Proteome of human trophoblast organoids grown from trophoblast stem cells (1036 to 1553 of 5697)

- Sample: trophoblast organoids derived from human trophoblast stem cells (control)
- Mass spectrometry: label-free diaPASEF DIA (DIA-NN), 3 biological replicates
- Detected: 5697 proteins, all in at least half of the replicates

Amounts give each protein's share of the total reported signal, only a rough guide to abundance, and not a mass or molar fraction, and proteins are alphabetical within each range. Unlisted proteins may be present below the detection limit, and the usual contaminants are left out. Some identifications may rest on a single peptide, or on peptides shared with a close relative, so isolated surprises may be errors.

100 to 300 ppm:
- AAK1, AP2-associated protein kinase 1
- ABCG2, Broad substrate specificity ATP-binding cassette transporter ABCG2
- ABHD11, sn-1-specific diacylglycerol lipase ABHD11
- ABI1, Abl interactor 1
- ACAD9, Complex I assembly factor ACAD9, mitochondrial
- ACADM, Medium-chain specific acyl-CoA dehydrogenase, mitochondrial
- ACAT1, Acetyl-CoA acetyltransferase, mitochondrial
- ACOT9, Acyl-coenzyme A thioesterase 9, mitochondrial
- ACTL6A, Actin-like protein 6A
- ADAM10, Disintegrin and metalloproteinase domain-containing protein 10
- ADAR, Double-stranded RNA-specific adenosine deaminase
- ADI1, Acireductone dioxygenase
- ADSL, Adenylosuccinate lyase
- ADSS2, Adenylosuccinate synthetase isozyme 2
- AFG3L2, Mitochondrial inner membrane m-AAA protease component AFG3L2
- AGL, Glycogen debranching enzyme
- AGRN, Agrin
- AHCYL1/AHCYL2, S-adenosylhomocysteine hydrolase-like protein 1
- AIFM1, Apoptosis-inducing factor 1, mitochondrial
- AIMP1, Aminoacyl tRNA synthase complex-interacting multifunctional protein 1
- AK3, GTP:AMP phosphotransferase AK3, mitochondrial
- AKR7A2, Aflatoxin B1 aldehyde reductase member 2
- ALDH18A1, Delta-1-pyrroline-5-carboxylate synthase
- ALDH9A1, 4-trimethylaminobutyraldehyde dehydrogenase
- ALYREF, THO complex subunit 4
- ANO6, Anoctamin-6
- ANPEP, Aminopeptidase N
- ANXA4, Annexin A4
- AP1G1, AP-1 complex subunit gamma-1
- AP2A2/AP2A1, AP-2 complex subunit alpha-2
- AP3B1, AP-3 complex subunit beta-1
- APLP2, Amyloid beta precursor like protein 2
- ARF5, ADP-ribosylation factor 5
- ARL6IP1, ADP-ribosylation factor-like protein 6-interacting protein 1
- ARPC5L, Actin-related protein 2/3 complex subunit 5-like protein
- ASNS, Asparagine synthetase [glutamine-hydrolyzing]
- ATP1B1, Sodium/potassium-transporting ATPase subunit beta-1
- ATP1B3, Sodium/potassium-transporting ATPase subunit beta-3
- ATP5IF1, ATPase inhibitor, mitochondrial
- ATP5MF, ATP synthase F(0) complex subunit f, mitochondrial
- ATP5MJ, ATP synthase F(0) complex subunit j, mitochondrial
- ATP6V0C, V-type proton ATPase 16 kDa proteolipid subunit c
- ATP6V0D1, V-type proton ATPase subunit d 1
- ATP6V1D, V-type proton ATPase subunit D
- ATP6V1H, V-type proton ATPase subunit H
- ATXN2L, Ataxin-2-like protein
- BCAT2, Branched-chain-amino-acid aminotransferase, mitochondrial
- BLVRB, Flavin reductase (NADPH)
- BZW1/BZW2, eIF5-mimic protein 2
- C1GALT1, Glycoprotein-N-acetylgalactosamine 3-beta-galactosyltransferase 1
- CAB39/CAB39L, Calcium-binding protein 39
- CAMK2B/CAMK2G/CAMK2D, Calcium/calmodulin-dependent protein kinase type II subunit beta
- CASP3, Caspase-3
- CASP6, Caspase-6
- CBR3/CBR1, Carbonyl reductase [NADPH] 3
- CCAR1, Cell division cycle and apoptosis regulator protein 1
- CCAR2, Cell cycle and apoptosis regulator protein 2
- CCDC6, Coiled-coil domain-containing protein 6
- CD2AP, CD2-associated protein
- CD46, Membrane cofactor protein
- CD47, Leukocyte surface antigen CD47
- CD99, CD99 antigen
- CDC5L, Cell division cycle 5-like protein
- CDH5, Cadherin-5
- CDIPT, CDP-diacylglycerol--inositol 3-phosphatidyltransferase
- CDK1/CDK2/CDK3, Cyclin-dependent kinase 1
- CFL2, Cofilin-2
- CHCHD2, Coiled-coil-helix-coiled-coil-helix domain-containing protein 2
- CHCHD3, MICOS complex subunit MIC19
- CHMP1A, Charged multivesicular body protein 1a
- CHMP1B, Charged multivesicular body protein 1b
- CHMP2A, Charged multivesicular body protein 2a
- CHORDC1, Cysteine and histidine-rich domain-containing protein 1
- CIAPIN1, Anamorsin
- CLDN3, Claudin-3
- CLIP1, CAP-Gly domain-containing linker protein 1
- CMAS, N-acylneuraminate cytidylyltransferase
- CNBP, CCHC-type zinc finger nucleic acid binding protein
- CNPY2, Protein canopy homolog 2
- COL1A2, Collagen alpha-2(I) chain
- COMT, Catechol O-methyltransferase
- COPS4, COP9 signalosome complex subunit 4
- COPS6, COP9 signalosome complex subunit 6
- CPOX, Oxygen-dependent coproporphyrinogen-III oxidase, mitochondrial
- CPPED1, Serine/threonine-protein phosphatase CPPED1
- CPSF6, Cleavage and polyadenylation specificity factor subunit 6
- CPSF7, Cleavage and polyadenylation specificity factor subunit 7
- CPVL, Probable serine carboxypeptidase CPVL
- CRIP1, Cysteine-rich protein 1
- CRK, Adapter molecule crk
- CRYBG2, Beta/gamma crystallin domain-containing protein 2
- CSDE1, Cold shock domain-containing protein E1
- CSNK1A1, Casein kinase I isoform alpha
- CSNK2A1/CSNK2A3, Casein kinase II subunit alpha
- CSNK2A2, Casein kinase II subunit alpha'
- CSNK2B, Casein kinase II subunit beta
- CSRP1, Cysteine and glycine-rich protein 1
- CTBP2/CTBP1, C-terminal-binding protein 2
- CTH, Cystathionine gamma-lyase
- CTSZ, Cathepsin Z
- CUL2, Cullin-2
- CYB5B, Cytochrome b5 type B
- CYFIP1/CYFIP2, Cytoplasmic FMR1-interacting protein 1
- CYRIA, CYFIP-related Rac1 interactor A
- DAG1, Dystroglycan 1
- DAZAP1, DAZ-associated protein 1
- DCTN1, Dynactin subunit 1
- DCTN3, Dynactin subunit 3
- DDX19A/DDX19B, ATP-dependent RNA helicase DDX19A
- DDX46, Probable ATP-dependent RNA helicase DDX46
- DDX6, Probable ATP-dependent RNA helicase DDX6
- DECR1, 2,4-dienoyl-CoA reductase [(3E)-enoyl-CoA-producing], mitochondrial
- DENR, Density-regulated protein
- DHCR24, Delta(24)-sterol reductase
- DHRS7, Dehydrogenase/reductase SDR family member 7
- DIABLO, Diablo IAP-binding mitochondrial protein
- DIAPH1, Protein diaphanous homolog 1
- DIP2B, Disco-interacting protein 2 homolog B
- DKC1, H/ACA ribonucleoprotein complex subunit DKC1
- DNAJA1, DnaJ homolog subfamily A member 1
- DNM3, Dynamin-3
- DOCK9, Dedicator of cytokinesis protein 9
- DPM1, Dolichol-phosphate mannosyltransferase subunit 1
- DPP3, Dipeptidyl peptidase 3
- DPYSL2, Dihydropyrimidinase-related protein 2
- DSP, Desmoplakin
- DTYMK, Thymidylate kinase
- DYNC1LI1, Cytoplasmic dynein 1 light intermediate chain 1
- DYNC1LI2, Cytoplasmic dynein 1 light intermediate chain 2
- EBNA1BP2, Probable rRNA-processing protein EBP2
- ECHS1, Enoyl-CoA hydratase, mitochondrial
- ECM1, Extracellular matrix protein 1
- EDC4, Enhancer of mRNA-decapping protein 4
- EEF1E1, Eukaryotic translation elongation factor 1 epsilon-1
- EFHD1/EFHD2, EF-hand domain-containing protein D1
- EFHD2, EF-hand domain-containing protein D2
- EIF1AX/EIF1AY, Eukaryotic translation initiation factor 1A, X-chromosomal
- EIF3G, Eukaryotic translation initiation factor 3 subunit G
- EIF3M, Eukaryotic translation initiation factor 3 subunit M
- EIF4G2, Eukaryotic translation initiation factor 4 gamma 2
- ELOB, Elongin-B
- ELOC, Elongin-C
- EMC1, ER membrane protein complex subunit 1
- EMD, Emerin
- EML4, Echinoderm microtubule-associated protein-like 4
- ENDOD1, Endonuclease domain-containing 1 protein
- ENG, Endoglin
- ENPEP, Glutamyl aminopeptidase
- EPS8L1, Epidermal growth factor receptor kinase substrate 8-like protein 1
- ERC1, ELKS/Rab6-interacting/CAST family member 1
- ERGIC3, Endoplasmic reticulum-Golgi intermediate compartment protein 3
- ERH, Enhancer of rudimentary homolog
- ERLIN2, Erlin-2
- ESRP1, Epithelial splicing regulatory protein 1
- ESYT1, Extended synaptotagmin-1
- ESYT2, Extended synaptotagmin-2
- FAM136A, Protein FAM136A
- FAM162A, Protein FAM162A
- FAM50A, Protein FAM50A
- FBLN1, Fibulin-1
- FDFT1, Squalene synthase
- FDX1, Adrenodoxin, mitochondrial
- FDXR, NADPH:adrenodoxin oxidoreductase, mitochondrial
- FGF2, Fibroblast growth factor 2
- FHL2, Four and a half LIM domains protein 2
- FLOT1, Flotillin-1
- FLOT2, Flotillin-2
- FLVCR2, Choline/ethanolamine transporter FLVCR2
- FSCN1, Fascin
- FUBP3, Far upstream element-binding protein 3
- GAR1, H/ACA ribonucleoprotein complex subunit 1
- GARS1, Glycine--tRNA ligase
- GCN1, Stalled ribosome sensor GCN1
- GCSH, Glycine cleavage system H protein, mitochondrial
- GET3, ATPase GET3
- GET4, Golgi to ER traffic protein 4 homolog
- GGH, Gamma-glutamyl hydrolase
- GHITM, Growth hormone-inducible transmembrane protein
- GLDC, Glycine dehydrogenase (decarboxylating), mitochondrial
- GMPPB, Mannose-1-phosphate guanylyltransferase catalytic subunit beta
- GMPS, GMP synthase [glutamine-hydrolyzing]
- GNA14/GNAZ/GNA11/…, Guanine nucleotide-binding protein subunit alpha-14
- GNAI3, Guanine nucleotide-binding protein G(i) subunit alpha-3
- GNAS, Guanine nucleotide-binding protein G(s) subunit alpha isoforms short
- GNG12, Guanine nucleotide-binding protein G(I)/G(S)/G(O) subunit gamma-12
- GNPDA1, Glucosamine-6-phosphate deaminase 1
- GNS, N-acetylglucosamine-6-sulfatase
- GORASP2, Golgi reassembly-stacking protein 2
- GPC1, Glypican-1
- GPS1, COP9 signalosome complex subunit 1
- GPX4, Phospholipid hydroperoxide glutathione peroxidase GPX4
- GRB2, Growth factor receptor-bound protein 2
- GRHPR, Glyoxylate reductase/hydroxypyruvate reductase
- GRSF1, G-rich sequence factor 1
- GSPT1, Eukaryotic peptide chain release factor GTP-binding subunit ERF3A
- GSTK1, Glutathione S-transferase kappa 1
- GYS1, Glycogen [starch] synthase, muscle
- HACD3, Very-long-chain (3R)-3-hydroxyacyl-CoA dehydratase 3
- HADH, Hydroxyacyl-coenzyme A dehydrogenase, mitochondrial
- HARS1, Histidine--tRNA ligase, cytoplasmic
- HDAC2, Histone deacetylase 2
- HDAC3/HDAC1/HDAC2, Histone deacetylase 3
- HEBP2, Heme-binding protein 2
- HEXA, Beta-hexosaminidase subunit alpha
- HGS, Hepatocyte growth factor-regulated tyrosine kinase substrate
- HLA-B/HLA-H/HLA-A/…, HLA class I histocompatibility antigen, B alpha chain
- HMGCS1, Hydroxymethylglutaryl-CoA synthase, cytoplasmic
- HNRNPA0, Heterogeneous nuclear ribonucleoprotein A0
- HNRNPAB, Heterogeneous nuclear ribonucleoprotein A/B
- HPCAL1, Hippocalcin-like protein 1
- HSD11B2, 11-beta-hydroxysteroid dehydrogenase type 2
- HSP90AB4P, Putative heat shock protein HSP 90-beta 4
- HUWE1, E3 ubiquitin-protein ligase HUWE1
- IARS2, Isoleucine--tRNA ligase, mitochondrial
- IGF2BP3/IGF2BP1/IGF2BP2, Insulin-like growth factor 2 mRNA-binding protein 3
- ISG15, Ubiquitin-like protein ISG15
- ISOC1, Isochorismatase domain-containing protein 1
- IST1, IST1 homolog
- ITIH5, Inter-alpha-trypsin inhibitor heavy chain H5
- JPT1, Jupiter microtubule associated homolog 1
- KHDRBS3/KHDRBS1/KHDRBS2, KH domain-containing, RNA-binding, signal transduction-associated protein 3
- KIF5C/KIF5B/KIF5A, Kinesin heavy chain isoform 5C
- KPNA2, Importin subunit alpha-1
- KPNA6, Importin subunit alpha-7
- KTN1, Kinectin
- KYAT3, Kynurenine--oxoglutarate transaminase 3
- LAD1, Ladinin-1
- LAMB2, Laminin subunit beta-2
- LARS1, Leucine--tRNA ligase, cytoplasmic
- LBR, Delta(14)-sterol reductase LBR
- LMAN1, Protein ERGIC-53
- LMF2, Lipase maturation factor 2
- LONP1, Lon protease homolog, mitochondrial
- LRP1, Prolow-density lipoprotein receptor-related protein 1
- LRRFIP1, Leucine-rich repeat flightless-interacting protein 1
- LSM3, U6 snRNA-associated Sm-like protein LSm3
- LSM6, U6 snRNA-associated Sm-like protein LSm6
- LSM8, U6 snRNA-associated Sm-like protein LSm8
- LUC7L/LUC7L2, Putative RNA-binding protein Luc7-like 1
- LY6G6C, Lymphocyte antigen 6 complex locus protein G6c
- LYN, Tyrosine-protein kinase Lyn
- MAGEA4, Melanoma-associated antigen 4
- MAOA, Amine oxidase [flavin-containing] A
- MAP1LC3B/MAP1LC3A/MAP1LC3B2, Microtubule-associated protein 1 light chain 3 beta
- MAP2K1, Dual specificity mitogen-activated protein kinase kinase 1
- MARS1, Methionine--tRNA ligase, cytoplasmic
- MAT2A, S-adenosylmethionine synthase isoform type-2
- MAVS, Mitochondrial antiviral-signaling protein
- MCM2, DNA replication licensing factor MCM2
- MCM3, DNA replication licensing factor MCM3
- MCM5, DNA replication licensing factor MCM5
- MCM6, DNA replication licensing factor MCM6
- MCM7, DNA replication licensing factor MCM7
- MCTS1/MCTS2, Malignant T-cell-amplified sequence 1
- MEAK7, MTOR-associated protein MEAK7
- MESD, LRP chaperone MESD
- MET/SRC/FRK/…, Hepatocyte growth factor receptor
- MGLL, Monoglyceride lipase
- MOB4, MOB-like protein phocein
- MRI1, Methylthioribose-1-phosphate isomerase
- MRPL12, Large ribosomal subunit protein bL12m
- MRPL38, Large ribosomal subunit protein mL38
- MRPS28, Small ribosomal subunit protein bS1m
- MRTO4, mRNA turnover protein 4 homolog
- MT-ATP8, ATP synthase F(0) complex subunit 8
- MTA2, Metastasis-associated protein MTA2
- MTCH1, Mitochondrial carrier homolog 1
- MTREX, Exosome RNA helicase MTR4
- MYO1B, Unconventional myosin-Ib
- MYO1D, Unconventional myosin-Id
- MYO6, Unconventional myosin-VI
- NAA10/NAA11, N-alpha-acetyltransferase 10
- NAA15, N-alpha-acetyltransferase 15, NatA auxiliary subunit
- NAE1, NEDD8-activating enzyme E1 regulatory subunit
- NAMPT, Nicotinamide phosphoribosyltransferase
- NAPA, Alpha-soluble NSF attachment protein
- NAPG, Gamma-soluble NSF attachment protein
- NAT10, RNA cytidine acetyltransferase
- NCK2, Cytoplasmic protein NCK2
- NCKAP1, Nck-associated protein 1
- NCSTN, Nicastrin
- NDUFA10, NADH dehydrogenase [ubiquinone] 1 alpha subcomplex subunit 10, mitochondrial
- NDUFA13, NADH dehydrogenase [ubiquinone] 1 alpha subcomplex subunit 13
- NDUFA8, NADH dehydrogenase [ubiquinone] 1 alpha subcomplex subunit 8
- NDUFA9, NADH dehydrogenase [ubiquinone] 1 alpha subcomplex subunit 9, mitochondrial
- NDUFB1, NADH dehydrogenase [ubiquinone] 1 beta subcomplex subunit 1
- NDUFB10, NADH dehydrogenase [ubiquinone] 1 beta subcomplex subunit 10
- NDUFB11, NADH dehydrogenase [ubiquinone] 1 beta subcomplex subunit 11, mitochondrial
- NDUFB3, NADH dehydrogenase [ubiquinone] 1 beta subcomplex subunit 3
- NDUFB4, NADH dehydrogenase [ubiquinone] 1 beta subcomplex subunit 4
- NDUFB8, NADH dehydrogenase [ubiquinone] 1 beta subcomplex subunit 8, mitochondrial
- NDUFB9, NADH dehydrogenase [ubiquinone] 1 beta subcomplex subunit 9
- NDUFS1, NADH-ubiquinone oxidoreductase 75 kDa subunit, mitochondrial
- NDUFS2, NADH dehydrogenase [ubiquinone] iron-sulfur protein 2, mitochondrial
- NDUFS5, NADH dehydrogenase [ubiquinone] iron-sulfur protein 5
- NDUFV1, NADH dehydrogenase [ubiquinone] flavoprotein 1, mitochondrial
- NECTIN2, Nectin-2
- NEDD8, Ubiquitin-like protein NEDD8
- NID2, Nidogen-2
- NIT1, Deaminated glutathione amidase
- NMT1, Glycylpeptide N-tetradecanoyltransferase 1
- NNMT, Nicotinamide N-methyltransferase
- NOP2, 28S rRNA (cytosine(4447)-C(5))-methyltransferase
- NOP58, Nucleolar protein 58
- NSDHL, Sterol-4-alpha-carboxylate 3-dehydrogenase, decarboxylating
- NSF, Vesicle-fusing ATPase
- NT5C2, Cytosolic purine 5'-nucleotidase
- NUBP1, Cytosolic Fe-S cluster assembly factor NUBP1
- NUCB1, Nucleobindin-1
- NUCKS1, Nuclear ubiquitous casein and cyclin-dependent kinase substrate 1
- NUDT5, ADP-sugar pyrophosphatase
- NUP37, Nucleoporin Nup37
- NXN, Nucleoredoxin
- P4HA1, Prolyl 4-hydroxylase subunit alpha-1
- PABPC4, Polyadenylate-binding protein 4
- PACSIN3, Protein kinase C and casein kinase substrate in neurons protein 3
- PAFAH1B2, Platelet-activating factor acetylhydrolase IB subunit alpha2
- PAFAH1B3, Platelet-activating factor acetylhydrolase IB subunit alpha1
- PAIP1, Polyadenylate-binding protein-interacting protein 1
- PALLD, Palladin
- PARP1, Poly [ADP-ribose] polymerase 1
- PCNP, PEST proteolytic signal-containing nuclear protein
- PDAP1, 28 kDa heat- and acid-stable phosphoprotein
- PDCD5, Programmed cell death protein 5
- PDCD6, Programmed cell death protein 6
- PDIA5, Protein disulfide-isomerase A5
- PEA15, Astrocytic phosphoprotein PEA-15
- PEF1, Peflin
- PEG3, Paternally-expressed gene 3 protein
- PELP1, Proline-, glutamic acid- and leucine-rich protein 1
- PERP, p53 apoptosis effector related to PMP-22
- PFAS, Phosphoribosylformylglycinamidine synthase
- PFDN1, Prefoldin subunit 1
- PFDN6, Prefoldin subunit 6
- PGAM5, Serine/threonine-protein phosphatase PGAM5, mitochondrial
- PGP, Glycerol-3-phosphate phosphatase
- PHF5A, PHD finger-like domain-containing protein 5A
- PHYH, Phytanoyl-CoA dioxygenase, peroxisomal
- PIP4K2A, Phosphatidylinositol 5-phosphate 4-kinase type-2 alpha
- PITPNB/PITPNA, Phosphatidylinositol transfer protein beta isoform
- PLAA, Phospholipase A-2-activating protein
- PLOD1, Procollagen-lysine,2-oxoglutarate 5-dioxygenase 1
- PLS1, Plastin-1
- PMM2, Phosphomannomutase 2
- PMPCB, Mitochondrial-processing peptidase subunit beta
- PPAT, Amidophosphoribosyltransferase
- PPIL1, Peptidyl-prolyl cis-trans isomerase-like 1
- PPM1B, Protein phosphatase 1B
- PPP1CA, Serine/threonine-protein phosphatase PP1-alpha catalytic subunit
- PPP1R13L, RelA-associated inhibitor
- PPP3CB/PPP3CA, Serine/threonine-protein phosphatase 2B catalytic subunit beta isoform
- PREB, Guanine nucleotide-exchange factor SEC12
- PRKAR1A/PRKAR1B, cAMP-dependent protein kinase type I-alpha regulatory subunit
- PRKAR2A, cAMP-dependent protein kinase type II-alpha regulatory subunit
- PRMT1/PRMT8, Protein arginine N-methyltransferase 1
- PRMT5, Protein arginine N-methyltransferase 5
- PRPF8, Pre-mRNA-processing-splicing factor 8
- PRRC1, Protein PRRC1
- PSG1/PSG9/PSG6/…, Pregnancy-specific beta-1-glycoprotein 1
- PSMB3, Proteasome subunit beta type-3
- PSMD5, 26S proteasome non-ATPase regulatory subunit 5
- PSMD9, 26S proteasome non-ATPase regulatory subunit 9
- PSME2, Proteasome activator complex subunit 2
- PSME3, Proteasome activator complex subunit 3
- PTGR1, Prostaglandin reductase 1
- PTPN1, Tyrosine-protein phosphatase non-receptor type 1
- PUF60, Poly(U)-binding-splicing factor PUF60
- PXDN, Peroxidasin homolog
- PYGB, Glycogen phosphorylase, brain form
- Q6ZSR9, Uncharacterized protein FLJ45252
- QDPR, Dihydropteridine reductase
- RAB10, Ras-related protein Rab-10
- RAB11B, Ras-related protein Rab-11B
- RAB21, Ras-related protein Rab-21
- RAB31/RAB22A, Ras-related protein Rab-31
- RAB3D/RAP1B/RAP1A/…, Ras-related protein Rab-3D
- RAB5B, Ras-related protein Rab-5B
- RAB8A, Ras-related protein Rab-8A
- RAP2A/RAP2B/RAP2C, Ras-related protein Rap-2a
- RBM14, RNA-binding protein 14
- RBM4B/RBM4, RNA-binding protein 4B
- RBM8A, RNA-binding protein 8A
- RBX1, E3 ubiquitin-protein ligase RBX1
- RCC2, Protein RCC2
- RECQL, ATP-dependent DNA helicase Q1
- RPA1, Replication protein A 70 kDa DNA-binding subunit
- RPA2, Replication protein A 32 kDa subunit
- RPA3, Replication protein A 14 kDa subunit
- RPS27A, Ubiquitin-ribosomal protein eS31 fusion protein
- RRM2B, Ribonucleoside-diphosphate reductase subunit M2 B
- RTRAF, RNA transcription, translation and transport factor protein
- S100A16, Protein S100-A16
- SAE1, SUMO-activating enzyme subunit 1
- SAFB2/SAFB, Scaffold attachment factor B2
- SBDS, Ribosome maturation protein SBDS
- SCAMP2, Secretory carrier-associated membrane protein 2
- SCCPDH, Saccharopine dehydrogenase-like oxidoreductase
- SDC1, Syndecan-1
- SDC4, Syndecan-4
- SDHB, Succinate dehydrogenase [ubiquinone] iron-sulfur subunit, mitochondrial
- SDHD, Succinate dehydrogenase [ubiquinone] cytochrome b small subunit, mitochondrial
- SEC13, Protein SEC13 homolog
- SEC23A/SEC23B, Protein transport protein Sec23A
- SEC24C, Protein transport protein Sec24C
- SEC63, Translocation protein SEC63 homolog
- SELENOT, Thioredoxin reductase-like selenoprotein T
- SEPTIN6/SEPTIN8/SEPTIN11, Septin-6
- SERPINB1, Leukocyte elastase inhibitor
- SF3A1, Splicing factor 3A subunit 1
- SF3A2, Splicing factor 3A subunit 2
- SF3A3, Splicing factor 3A subunit 3
- SGTA, Small glutamine-rich tetratricopeptide repeat-containing protein alpha
- SH3GL1/SH3GL2, Endophilin-A2
- SHPRH, E3 ubiquitin-protein ligase SHPRH
- SIPA1, Signal-induced proliferation-associated protein 1
- SKP1, S-phase kinase-associated protein 1
- SLC11A2, Natural resistance-associated macrophage protein 2
- SLC16A1, Monocarboxylate transporter 1
- SLC25A11, Mitochondrial 2-oxoglutarate/malate carrier protein
- SLC25A6, ADP/ATP translocase 3
- SLC27A2, Long-chain fatty acid transport protein 2
- SLC27A6, Long-chain fatty acid transport protein 6
- SLC35B2, Adenosine 3'-phospho 5'-phosphosulfate transporter 1
- SLC6A6, Sodium- and chloride-dependent taurine transporter
- SNAP91/PICALM, Clathrin coat assembly protein AP180
- SNRNP200, U5 small nuclear ribonucleoprotein 200 kDa helicase
- SNRPE, Small nuclear ribonucleoprotein E
- SNRPF, Small nuclear ribonucleoprotein F
- SNX12, Sorting nexin-12
- SNX27, Sorting nexin-27
- SPAG9/MAPK8IP3, C-Jun-amino-terminal kinase-interacting protein 4
- SPCS1, Signal peptidase complex subunit 1
- SRP14, Signal recognition particle 14 kDa protein
- SRP54, Signal recognition particle subunit SRP54
- SRP68, Signal recognition particle subunit SRP68
- SRP72, Signal recognition particle subunit SRP72
- SRRM2, Serine/arginine repetitive matrix protein 2
- SRRT, Serrate RNA effector molecule homolog
- SRSF5, Serine/arginine-rich splicing factor 5
- SRSF9, Serine/arginine-rich splicing factor 9
- SSR3, Translocon-associated protein subunit gamma
- STAT1, Signal transducer and activator of transcription 1-alpha/beta
- STAU1, Double-stranded RNA-binding protein Staufen homolog 1
- STK10, Serine/threonine-protein kinase 10
- STK24, Serine/threonine-protein kinase 24
- STMN2, Stathmin-2
- STX7, Syntaxin-7
- SUCLA2, Succinate--CoA ligase [ADP-forming] subunit beta, mitochondrial
- SUCLG1, Succinate--CoA ligase [ADP/GDP-forming] subunit alpha, mitochondrial
- SUGT1, Protein SGT1 homolog
- SUMO1, Small ubiquitin-related modifier 1
- SWAP70, Switch-associated protein 70
- SYPL1, Synaptophysin-like protein 1
- TACSTD2, Tumor-associated calcium signal transducer 2
- TBCB, Tubulin-folding cofactor B
- TCERG1, Transcription elongation regulator 1
- TENM3, Teneurin-3
- THEM6, Protein THEM6
- THOP1, Thimet oligopeptidase
- THUMPD1, THUMP domain-containing protein 1
- TIMM10, Mitochondrial import inner membrane translocase subunit Tim10
- TIMM13, Mitochondrial import inner membrane translocase subunit Tim13
- TJP2, Tight junction protein 2
- TM9SF4, Transmembrane 9 superfamily member 4
- TMCO1, Calcium load-activated calcium channel
- TMED4, Transmembrane emp24 domain-containing protein 4
- TMED7, Transmembrane emp24 domain-containing protein 7
- TMEM14C, Transmembrane protein 14C
- TMEM70, Transmembrane protein 70, mitochondrial
- TMOD1/TMOD3, Tropomodulin-1
- TMOD3, Tropomodulin-3
- TMSB4X, Thymosin beta-4
- TMT1A, Thiol S-methyltransferase TMT1A
- TNNC2/CALM1/CALM2/…, Troponin C, skeletal muscle
- TNPO2/TNPO1, Transportin-2
- TOMM40, Mitochondrial import receptor subunit TOM40 homolog
- TOMM5, Mitochondrial import receptor subunit TOM5 homolog
- TOMM70, Mitochondrial import receptor subunit TOM70
- TPR, Nucleoprotein TPR
- TRA2B, Transformer-2 protein homolog beta
- TRAPPC3, Trafficking protein particle complex subunit 3
- TRIP10, Cdc42-interacting protein 4
- TSG101, Tumor susceptibility gene 101 protein
- TTC1, Tetratricopeptide repeat protein 1
- TTLL12, Tubulin--tyrosine ligase-like protein 12
- TUSC3, Dolichyl-diphosphooligosaccharide--protein glycosyltransferase subunit TUSC3
- TWF1, Twinfilin-1
- TXNL1, Thioredoxin-like protein 1
- TXNRD1, Thioredoxin reductase 1, cytoplasmic
- UBA2, SUMO-activating enzyme subunit 2
- UBE2E1/UBE2E3/UBE2E2, Ubiquitin-conjugating enzyme E2 E1
- UBE2K, Ubiquitin-conjugating enzyme E2 K
- UBL5, Ubiquitin-like protein 5
- UBR4, E3 ubiquitin-protein ligase UBR4
- UCHL3, Ubiquitin carboxyl-terminal hydrolase isozyme L3
- UFC1, Ubiquitin-fold modifier-conjugating enzyme 1
- UFD1, Ubiquitin recognition factor in ER-associated degradation protein 1
- UFL1, E3 UFM1-protein ligase 1
- UGDH, UDP-glucose 6-dehydrogenase
- UGGT1, UDP-glucose:glycoprotein glucosyltransferase 1
- UNC45A, Protein unc-45 homolog A
- UPF1, Regulator of nonsense transcripts 1
- USP10, Ubiquitin carboxyl-terminal hydrolase 10
- USP7, Ubiquitin carboxyl-terminal hydrolase 7
- USP9X, Ubiquitin carboxyl-terminal hydrolase 9X
- VBP1, Prefoldin subunit 3
- VMP1, Vacuole membrane protein 1
- VPS25, Vacuolar protein-sorting-associated protein 25
- VPS28, Vacuolar protein sorting-associated protein 28 homolog
- VPS4B/FIGNL1/VPS4A, Vacuolar protein sorting-associated protein 4B
- VTA1, Vacuolar protein sorting-associated protein VTA1 homolog
- WDR18, WD repeat-containing protein 18
- WDR77, Methylosome protein WDR77
- XPNPEP1, Xaa-Pro aminopeptidase 1
- YARS2, Tyrosine--tRNA ligase, mitochondrial
- YES1, Tyrosine-protein kinase Yes
- ZFPL1, Zinc finger protein-like 1
- ZNF207, BUB3-interacting and GLEBS motif-containing protein ZNF207